Homo sapiens Chondroadherin-like protein (CHADL)

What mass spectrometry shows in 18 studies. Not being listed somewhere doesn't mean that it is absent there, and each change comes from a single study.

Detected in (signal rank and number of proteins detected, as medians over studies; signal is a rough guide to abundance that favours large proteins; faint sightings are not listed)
  lens capsule [#36 of 680 (2 studies, 36 to 37)]
  inner limiting membrane [#140 of 670 (1 study)]
  epiretinal membrane [#220 of 1200 (1 study)]
  anterior lens capsule [#510 of 5500 (1 study)]
  NP/inner annulus fibrosus [#250 of 990 (1 study)]
  inner annulus fibrosus [#270 of 970 (1 study)]
  nucleus pulposus [#260 of 830 (1 study)]
  intervertebral disc [#380 of 1400 (1 study)]
  outer annulus fibrosus [#580 of 1500 (1 study)]
  kidney tubules [#1200 of 5000 (1 study)]
  articular cartilage [#1000 of 3800 (2 studies, 250 to 1800)]
  retinal pigment epithelium [#2900 of 7100 (1 study)]
  articular chondrocytes [#3500 of 7200 (1 study)]
  brain [#4000 of 6300 (1 study)]
  iPSC-derived retinal pigment epithelium [#4900 of 7600 (1 study)]
  HepG2 cells [#5500 of 8200 (1 study)]

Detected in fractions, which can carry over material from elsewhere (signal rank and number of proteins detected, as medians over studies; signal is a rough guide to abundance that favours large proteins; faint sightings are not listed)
  retinal pigment epithelium, mitochondria-enriched fraction [#410 of 4100 (1 study)]
  brain white matter, myelin [#1300 of 4600 (1 study)]

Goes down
  human HepG2 cells; PRMT6 knockout vs wild type: 1.8-fold (n=3)
  human HepG2 cells; PRMT6 knockout vs none, both in JMJD5 knockout cells: 2.9-fold (n=3)
  small extracellular vesicles from the supernatant of human iPSC-derived astrocytes; JC polyomavirus infection (day 28) vs mock infection: 6.6-fold (n=4)
  human MD55A3 melanoma cells; IFNγ (250 U/ml, 48 h) vs untreated: quantified only in Untreated (n=2)
  human induced pluripotent stem cell-derived retinal pigment epithelium monolayers; 12 h after enzymatic dissociation vs undissociated monolayer: 2.4-fold (n=3)
  human induced pluripotent stem cell-derived retinal pigment epithelium monolayers; 48 h after enzymatic dissociation vs undissociated monolayer: 2.7-fold (n=3)